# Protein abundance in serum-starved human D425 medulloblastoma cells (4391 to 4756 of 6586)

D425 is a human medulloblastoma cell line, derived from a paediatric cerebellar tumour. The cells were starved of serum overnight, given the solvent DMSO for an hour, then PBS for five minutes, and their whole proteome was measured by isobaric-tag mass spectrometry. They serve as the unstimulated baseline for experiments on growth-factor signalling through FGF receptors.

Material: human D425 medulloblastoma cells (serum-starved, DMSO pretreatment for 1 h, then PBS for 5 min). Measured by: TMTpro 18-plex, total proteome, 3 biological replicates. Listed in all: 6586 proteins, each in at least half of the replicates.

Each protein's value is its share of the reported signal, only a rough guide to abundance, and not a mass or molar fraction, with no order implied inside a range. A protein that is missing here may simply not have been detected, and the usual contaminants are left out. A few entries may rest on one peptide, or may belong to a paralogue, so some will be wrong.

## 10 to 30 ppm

| gene name | protein |
| --- | --- |
| AAR2 | Protein AAR2 homolog |
| ABCB10 | ATP-binding cassette sub-family B member 10, mitochondrial |
| ABHD12 | Lysophosphatidylserine lipase ABHD12 |
| ABRAXAS1 | BRCA1-A complex subunit Abraxas 1 |
| ACAD8 | Isobutyryl-CoA dehydrogenase, mitochondrial |
| ACOT8 | Acyl-coenzyme A thioesterase 8 |
| ACOX3 | Peroxisomal acyl-coenzyme A oxidase 3 |
| ADA | Adenosine deaminase |
| ADNP2 | Activity-dependent neuroprotector homeobox protein 2 |
| ADPGK | ADP-dependent glucokinase |
| AFTPH | Aftiphilin |
| AKAP1 | A-kinase anchor protein 1, mitochondrial |
| AMDHD2 | N-acetylglucosamine-6-phosphate deacetylase |
| ANKRD11 | Ankyrin repeat domain-containing protein 11 |
| ANKRD13A | Ankyrin repeat domain-containing protein 13A |
| ANKRD20A12P | Putative ankyrin repeat domain-containing protein 20A12 pseudogene |
| ANKRD27 | Ankyrin repeat domain-containing protein 27 |
| ANKRD40 | Ankyrin repeat domain-containing protein 40 |
| AP1S2 | AP-1 complex subunit sigma-2 |
| ARHGEF10 | Rho guanine nucleotide exchange factor 10 |
| ARMC10 | Armadillo repeat-containing protein 10 |
| ARPIN | Arpin |
| ARRB2 | Beta-arrestin-2 |
| ASCC2 | Activating signal cointegrator 1 complex subunit 2 |
| ASMTL | Probable bifunctional dTTP/UTP pyrophosphatase/methyltransferase protein |
| ASXL2 | Putative Polycomb group protein ASXL2 |
| ATAD2 | ATPase family AAA domain-containing protein 2 |
| ATAT1 | Alpha-tubulin N-acetyltransferase 1 |
| ATF2 | Cyclic AMP-dependent transcription factor ATF-2 |
| ATG2A | Autophagy-related protein 2 homolog A |
| ATOX1 | Copper transport protein ATOX1 |
| ATP1A3 | Sodium/potassium-transporting ATPase subunit alpha-3 |
| ATP5ME | ATP synthase F(0) complex subunit e, mitochondrial |
| ATRIP | ATR-interacting protein |
| AUTS2 | Autism susceptibility gene 2 protein |
| BCAM | Basal cell adhesion molecule |
| BCAR1 | Breast cancer anti-estrogen resistance protein 1 |
| BCO1 | Beta,beta-carotene 15,15'-dioxygenase |
| BEND3 | BEN domain-containing protein 3 |
| BICD1 | Protein bicaudal D homolog 1 |
| BLOC1S4 | Biogenesis of lysosome-related organelles complex 1 subunit 4 |
| BORCS6 | BLOC-1-related complex subunit 6 |
| C11orf54 | Ester hydrolase C11orf54 |
| C1orf198 | Uncharacterized protein C1orf198 |
| C1orf21 | Uncharacterized protein C1orf21 |
| C3orf38 | Uncharacterized protein C3orf38 |
| CANT1 | Soluble calcium-activated nucleotidase 1 |
| CC2D1B | Coiled-coil and C2 domain-containing protein 1B |
| CCDC85C | Coiled-coil domain-containing protein 85C |
| CCNC | Cyclin-C |
| CCNL1 | Cyclin-L1 |
| CDC20 | Cell division cycle protein 20 homolog |
| CDC6 | Cell division control protein 6 homolog |
| CDK13 | Cyclin-dependent kinase 13 |
| CDK16 | Cyclin-dependent kinase 16 |
| CENPH | Centromere protein H |
| CEP43 | Centrosomal protein 43 |
| CEP85 | Centrosomal protein of 85 kDa |
| CHAC2 | Glutathione-specific gamma-glutamylcyclotransferase 2 |
| CHD6 | Chromodomain-helicase-DNA-binding protein 6 |
| CHN1 | N-chimaerin |
| CLEC16A | Protein CLEC16A |
| CLN5 | Bis(monoacylglycero)phosphate synthase CLN5 |
| CLU | Clusterin |
| CNOT9 | CCR4-NOT transcription complex subunit 9 |
| CNRIP1 | CB1 cannabinoid receptor-interacting protein 1 |
| COMMD1 | COMM domain-containing protein 1 |
| CRBN | Protein cereblon |
| CRTC1 | CREB-regulated transcription coactivator 1 |
| CSPG4 | Chondroitin sulfate proteoglycan 4 |
| CTSA | Lysosomal protective protein |
| CYBC1 | Cytochrome b-245 chaperone 1 |
| DCAF16 | DDB1- and CUL4-associated factor 16 |
| DCAKD | Dephospho-CoA kinase domain-containing protein |
| DCTN5 | Dynactin subunit 5 |
| DENND1A | DENN domain-containing protein 1A |
| DHX34 | Probable ATP-dependent RNA helicase DHX34 |
| DMAC2L | ATP synthase subunit s, mitochondrial |
| DNAJC1 | DnaJ homolog subfamily C member 1 |
| DNAJC21 | DnaJ homolog subfamily C member 21 |
| DPH1 | 2-(3-amino-3-carboxypropyl)histidine synthase subunit 1 |
| DTNBP1 | Dysbindin |
| ECI2 | Enoyl-CoA delta isomerase 2 |
| ECT2 | Protein ECT2 |
| EDRF1 | Erythroid differentiation-related factor 1 |
| EHD3 | EH domain-containing protein 3 |
| EHHADH | Peroxisomal bifunctional enzyme |
| ELP6 | Elongator complex protein 6 |
| ENOPH1 | Enolase-phosphatase E1 |
| EPN2 | Epsin-2 |
| EXOC3 | Exocyst complex component 3 |
| EXT2 | Exostosin-2 |
| FAM120C | Constitutive coactivator of PPAR-gamma-like protein 2 |
| FAM20B | Glycosaminoglycan xylosylkinase |
| FAM234A | Protein FAM234A |
| FANCD2 | Fanconi anemia group D2 protein |
| FBXO11 | F-box only protein 11 |
| FBXO9 | F-box only protein 9 |
| FDX1 | Adrenodoxin, mitochondrial |
| FGD6 | FYVE, RhoGEF and PH domain-containing protein 6 |
| FIBP | Acidic fibroblast growth factor intracellular-binding protein |
| FKRP | Ribitol 5-phosphate transferase FKRP |
| FMN2 | Formin-2 |
| FN3KRP | Ketosamine-3-kinase |
| FNBP1L | Formin-binding protein 1-like |
| G6PC3 | Glucose-6-phosphatase 3 |
| GBA1 | Lysosomal acid glucosylceramidase |
| GBA2 | Non-lysosomal glucosylceramidase |
| GCC1 | GRIP and coiled-coil domain-containing protein 1 |
| GDE1 | Glycerophosphodiester phosphodiesterase 1 |
| GEMIN8 | Gem-associated protein 8 |
| GNB1L | Guanine nucleotide-binding protein subunit beta-like protein 1 |
| GNGT2 | Guanine nucleotide-binding protein G(I)/G(S)/G(O) subunit gamma-T2 |
| GORAB | RAB6-interacting golgin |
| GOSR2 | Golgi SNAP receptor complex member 2 |
| GPAA1 | GPI-anchor transamidase component GPAA1 |
| GPR107 | Protein GPR107 |
| GSTCD | Glutathione S-transferase C-terminal domain-containing protein |
| GTF2H4 | General transcription factor IIH subunit 4 |
| GTSF1 | Gametocyte-specific factor 1 |
| GUK1 | Guanylate kinase |
| HERPUD1 | Homocysteine-responsive endoplasmic reticulum-resident ubiquitin-like domain member 1 protein |
| HOMER3 | Homer protein homolog 3 |
| HSCB | Iron-sulfur cluster co-chaperone protein HscB |
| HSD17B11 | Estradiol 17-beta-dehydrogenase 11 |
| HSD17B8 | (3R)-3-hydroxyacyl-CoA dehydrogenase |
| HSPB8 | Heat shock protein beta-8 |
| HYCC1 | Hyccin |
| IBA57 | Iron-sulfur cluster assembly factor IBA57, mitochondrial |
| IFT57 | Intraflagellar transport protein 57 homolog |
| IFT74 | Intraflagellar transport protein 74 homolog |
| IFT81 | Intraflagellar transport protein 81 homolog |
| IFT88 | Intraflagellar transport protein 88 homolog |
| IGSF11 | Immunoglobulin superfamily member 11 |
| IKBKG | NF-kappa-B essential modulator |
| IMPG1 | Interphotoreceptor matrix proteoglycan 1 |
| IQCB1 | IQ calmodulin-binding motif-containing protein 1 |
| IRAK1 | Interleukin-1 receptor-associated kinase 1 |
| IRS1 | Insulin receptor substrate 1 |
| ISOC1 | Isochorismatase domain-containing protein 1 |
| ITGA5 | Integrin alpha-5 |
| JADE1 | Protein Jade-1 |
| KANSL3 | KAT8 regulatory NSL complex subunit 3 |
| KBTBD4 | Kelch repeat and BTB domain-containing protein 4 |
| KCTD3 | BTB/POZ domain-containing protein KCTD3 |
| KDM4A | Lysine-specific demethylase 4A |
| KDM4B | Lysine-specific demethylase 4B |
| KIF20A | Kinesin-like protein KIF20A |
| KLF16 | Krueppel-like factor 16 |
| KPNA4 | Importin subunit alpha-3 |
| KPNA6 | Importin subunit alpha-7 |
| L3MBTL3 | Lethal(3)malignant brain tumor-like protein 3 |
| LANCL2 | LanC-like protein 2 |
| LCOR | Ligand-dependent corepressor |
| LDHAL6A | L-lactate dehydrogenase A-like 6A |
| LIAS | Lipoyl synthase, mitochondrial |
| LMAN2L | VIP36-like protein |
| LPL | Lipoprotein lipase |
| LRRFIP2 | Leucine-rich repeat flightless-interacting protein 2 |
| LRWD1 | Leucine-rich repeat and WD repeat-containing protein 1 |
| LSM14A | Protein LSM14 homolog A |
| LYRM1 | LYR motif-containing protein 1 |
| LYRM7 | Complex III assembly factor LYRM7 |
| MAB21L2 | Protein mab-21-like 2 |
| MAGEA3 | Melanoma-associated antigen 3 |
| MAPKAPK3 | MAP kinase-activated protein kinase 3 |
| MARK1 | Serine/threonine-protein kinase MARK1 |
| MCRS1 | Microspherule protein 1 |
| MEAF6 | Chromatin modification-related protein MEAF6 |
| MED11 | Mediator of RNA polymerase II transcription subunit 11 |
| MED28 | Mediator of RNA polymerase II transcription subunit 28 |
| MICOS13 | MICOS complex subunit MIC13 |
| MKRN2 | E3 ubiquitin-protein ligase makorin-2 |
| MLLT10 | Protein AF-10 |
| MRPL18 | Large ribosomal subunit protein uL18m |
| MRPL20 | Large ribosomal subunit protein bL20m |
| MRPS10 | Small ribosomal subunit protein uS10m |
| MRPS14 | Small ribosomal subunit protein uS14m |
| MTIF3 | Translation initiation factor IF-3, mitochondrial |
| MTMR2 | Phosphatidylinositol-3,5-bisphosphate 3-phosphatase MTMR2 |
| MTMR9 | Myotubularin-related protein 9 |
| MTRR | Methionine synthase reductase |
| MYL6B | Myosin light chain 6B |
| NADK | NAD kinase |
| NAXE | NAD(P)H-hydrate epimerase |
| NCOA2 | Nuclear receptor coactivator 2 |
| NDFIP1 | NEDD4 family-interacting protein 1 |
| NDUFA13 | NADH dehydrogenase [ubiquinone] 1 alpha subcomplex subunit 13 |
| NECTIN1 | Nectin-1 |
| NEIL2 | Endonuclease 8-like 2 |
| NEK7 | Serine/threonine-protein kinase Nek7 |
| NFATC2IP | NFATC2-interacting protein |
| NFKB2 | Nuclear factor NF-kappa-B p100 subunit |
| NFU1 | NFU1 iron-sulfur cluster scaffold homolog, mitochondrial |
| NGRN | Neugrin |
| NIBAN2 | Protein Niban 2 |
| NISCH | Nischarin |
| NOL9 | Polynucleotide 5'-hydroxyl-kinase NOL9 |
| NOMO3 | BOS complex subunit NOMO3 |
| NOP10 | H/ACA ribonucleoprotein complex subunit 3 |
| NRGN | Neurogranin |
| NRP2 | Neuropilin-2 |
| NSL1 | Kinetochore-associated protein NSL1 homolog |
| NT5DC3 | 5'-nucleotidase domain-containing protein 3 |
| NTMT1 | N-terminal Xaa-Pro-Lys N-methyltransferase 1 |
| NUBPL | Iron-sulfur cluster transfer protein NUBPL |
| NXN | Nucleoredoxin |
| ODR4 | Protein odr-4 homolog |
| ORAI1 | Calcium release-activated calcium channel protein 1 |
| PACC1 | Proton-activated chloride channel |
| PAGR1 | PAXIP1-associated glutamate-rich protein 1 |
| PAIP1 | Polyadenylate-binding protein-interacting protein 1 |
| PANK3 | Pantothenate kinase 3 |
| PARG | Poly(ADP-ribose) glycohydrolase |
| PCIF1 | mRNA (2'-O-methyladenosine-N(6)-)-methyltransferase |
| PDCD2L | Programmed cell death protein 2-like |
| PDK1 | [Pyruvate dehydrogenase (acetyl-transferring)] kinase isozyme 1, mitochondrial |
| PDZRN3 | E3 ubiquitin-protein ligase PDZRN3 |
| PEX11B | Peroxisomal membrane protein 11B |
| PFKFB2 | 6-phosphofructo-2-kinase/fructose-2,6-bisphosphatase 2 |
| PGGT1B | Geranylgeranyl transferase type-1 subunit beta |
| PHF2 | Lysine-specific demethylase PHF2 |
| PHKA2 | Phosphorylase b kinase regulatory subunit alpha, liver isoform |
| PIGU | GPI-anchor transamidase component PIGU |
| PIP4K2A | Phosphatidylinositol 5-phosphate 4-kinase type-2 alpha |
| PLGRKT | Plasminogen receptor (KT) |
| PODXL2 | Podocalyxin-like protein 2 |
| POLL | DNA polymerase lambda |
| POLR2F | DNA-directed RNA polymerases I, II, and III subunit RPABC2 |
| PPP1R11 | E3 ubiquitin-protein ligase PPP1R11 |
| PPP1R2 | Protein phosphatase inhibitor 2 |
| PPP1R9A | Neurabin-1 |
| PRPF39 | Pre-mRNA-processing factor 39 |
| PRPS2 | Ribose-phosphate pyrophosphokinase 2 |
| PRR11 | Proline-rich protein 11 |
| PRR12 | Proline-rich protein 12 |
| PSPH | Phosphoserine phosphatase |
| PTGS1 | Prostaglandin G/H synthase 1 |
| QPCTL | Glutaminyl-peptide cyclotransferase-like protein |
| RAB13 | Ras-related protein Rab-13 |
| RAB22A | Ras-related protein Rab-22A |
| RAB28 | Ras-related protein Rab-28 |
| RAB31 | Ras-related protein Rab-31 |
| RAB3B | Ras-related protein Rab-3B |
| RAB3D | Ras-related protein Rab-3D |
| RABEPK | Rab9 effector protein with kelch motifs |
| RAD18 | E3 ubiquitin-protein ligase RAD18 |
| RAD54L2 | Helicase ARIP4 |
| RAF1 | RAF proto-oncogene serine/threonine-protein kinase |
| RALB | Ras-related protein Ral-B |
| RALGAPB | Ral GTPase-activating protein subunit beta |
| RASA4 | Ras GTPase-activating protein 4 |
| RBIS | Ribosomal biogenesis factor |
| RBM45 | RNA-binding protein 45 |
| REPIN1 | DNA-binding protein REPIN1 |
| RHBDF2 | Inactive rhomboid protein 2 |
| RLF | Zinc finger protein Rlf |
| RNF25 | E3 ubiquitin-protein ligase RNF25 |
| RPAP2 | Putative RNA polymerase II subunit B1 CTD phosphatase RPAP2 |
| RPP25 | Ribonuclease P protein subunit p25 |
| RPP40 | Ribonuclease P protein subunit p40 |
| RPS6KB1 | Ribosomal protein S6 kinase beta-1 |
| RPUSD3 | Mitochondrial mRNA pseudouridine synthase RPUSD3 |
| RRAGC | Ras-related GTP-binding protein C |
| RSPRY1 | RING finger and SPRY domain-containing protein 1 |
| S100A11 | Protein S100-A11 |
| SAP130 | Histone deacetylase complex subunit SAP130 |
| SCARA3 | Scavenger receptor class A member 3 |
| SCD | Stearoyl-CoA desaturase |
| SCLT1 | Sodium channel and clathrin linker 1 |
| SCRN1 | Secernin-1 |
| SELENBP1 | Methanethiol oxidase |
| SEPTIN10 | Septin-10 |
| SEPTIN6 | Septin-6 |
| SERINC1 | Serine incorporator 1 |
| SFXN5 | Sideroflexin-5 |
| SHPRH | E3 ubiquitin-protein ligase SHPRH |
| SIPA1 | Signal-induced proliferation-associated protein 1 |
| SIPA1L1 | Signal-induced proliferation-associated 1-like protein 1 |
| SKA2 | Spindle and kinetochore-associated protein 2 |
| SLBP | Histone RNA hairpin-binding protein |
| SLC12A4 | Solute carrier family 12 member 4 |
| SLC12A9 | Solute carrier family 12 member 9 |
| SLC19A2 | Thiamine transporter 1 |
| SLC25A21 | Mitochondrial 2-oxodicarboxylate carrier |
| SLC33A1 | Acetyl-coenzyme A transporter 1 |
| SLC38A1 | Sodium-coupled neutral amino acid symporter 1 |
| SMG5 | Nonsense-mediated mRNA decay factor SMG5 |
| SNRPC | U1 small nuclear ribonucleoprotein C |
| SNX30 | Sorting nexin-30 |
| SNX7 | Sorting nexin-7 |
| SPON1 | Spondin-1 |
| STEAP3 | Metalloreductase STEAP3 |
| STK10 | Serine/threonine-protein kinase 10 |
| STK25 | Serine/threonine-protein kinase 25 |
| STK38L | Serine/threonine-protein kinase 38-like |
| STK39 | STE20/SPS1-related proline-alanine-rich protein kinase |
| STX18 | Syntaxin-18 |
| TAF10 | Transcription initiation factor TFIID subunit 10 |
| TAMM41 | Phosphatidate cytidylyltransferase, mitochondrial |
| TBL1X | F-box-like/WD repeat-containing protein TBL1X |
| TCF12 | Transcription factor 12 |
| TDP1 | Tyrosyl-DNA phosphodiesterase 1 |
| TFCP2 | Alpha-globin transcription factor CP2 |
| TGS1 | Trimethylguanosine synthase |
| THAP12 | 52 kDa repressor of the inhibitor of the protein kinase |
| TIMM29 | Mitochondrial import inner membrane translocase subunit Tim29 |
| TIMM9 | Mitochondrial import inner membrane translocase subunit Tim9 |
| TIMP3 | Metalloproteinase inhibitor 3 |
| TK1 | Thymidine kinase, cytosolic |
| TMED1 | Transmembrane emp24 domain-containing protein 1 |
| TMED3 | Transmembrane emp24 domain-containing protein 3 |
| TMEM126A | Transmembrane protein 126A |
| TMEM126B | Complex I assembly factor TMEM126B, mitochondrial |
| TMEM223 | Transmembrane protein 223 |
| TMEM94 | Transmembrane protein 94 |
| TP63 | Tumor protein 63 |
| TRAF6 | TNF receptor-associated factor 6 |
| TRAPPC5 | Trafficking protein particle complex subunit 5 |
| TRIP13 | Pachytene checkpoint protein 2 homolog |
| TRMT13 | tRNA:m(4)X modification enzyme TRM13 homolog |
| TSR3 | 18S rRNA aminocarboxypropyltransferase |
| TUBB4A | Tubulin beta-4A chain |
| TUBGCP5 | Gamma-tubulin complex component 5 |
| TUBGCP6 | Gamma-tubulin complex component 6 |
| TUT4 | Terminal uridylyltransferase 4 |
| UAP1L1 | UDP-N-acetylhexosamine pyrophosphorylase-like protein 1 |
| UBAC1 | Ubiquitin-associated domain-containing protein 1 |
| UBAC2 | Ubiquitin-associated domain-containing protein 2 |
| UBAP1 | Ubiquitin-associated protein 1 |
| UBE2D2 | Ubiquitin-conjugating enzyme E2 D2 |
| UBL5 | Ubiquitin-like protein 5 |
| UBN2 | Ubinuclein-2 |
| UCKL1 | Uridine-cytidine kinase-like 1 |
| UFSP2 | Ufm1-specific protease 2 |
| UVRAG | UV radiation resistance-associated gene protein |
| VMP1 | Vacuole membrane protein 1 |
| VPS25 | Vacuolar protein-sorting-associated protein 25 |
| VPS8 | Vacuolar protein sorting-associated protein 8 homolog |
| VTI1A | Vesicle transport through interaction with t-SNAREs homolog 1A |
| WASHC5 | WASH complex subunit 5 |
| WDCP | WD repeat and coiled-coil-containing protein |
| WDR13 | WD repeat-containing protein 13 |
| WDR7 | WD repeat-containing protein 7 |
| WLS | Protein wntless homolog |
| WWC2 | Protein WWC2 |
| XRCC4 | DNA repair protein XRCC4 |
| YEATS2 | YEATS domain-containing protein 2 |
| YIF1B | Protein YIF1B |
| YIPF3 | Protein YIPF3 |
| YOD1 | Ubiquitin thioesterase OTU1 |
| ZBED1 | E3 SUMO-protein ligase ZBED1 |
| ZBTB10 | Zinc finger and BTB domain-containing protein 10 |
| ZBTB11 | Zinc finger and BTB domain-containing protein 11 |
| ZBTB33 | Transcriptional regulator Kaiso |
| ZDHHC2 | Palmitoyltransferase ZDHHC2 |
| ZDHHC20 | Palmitoyltransferase ZDHHC20 |
| ZFHX3 | Zinc finger homeobox protein 3 |
| ZFYVE19 | Abscission/NoCut checkpoint regulator |
| ZNF24 | Zinc finger protein 24 |
| ZNF451 | E3 SUMO-protein ligase ZNF451 |
| ZNF532 | Zinc finger protein 532 |
| ZNF593 | Zinc finger protein 593 |
| ZNF652 | Zinc finger protein 652 |
| ZNF668 | Zinc finger protein 668 |
| ZZEF1 | Zinc finger ZZ-type and EF-hand domain-containing protein 1 |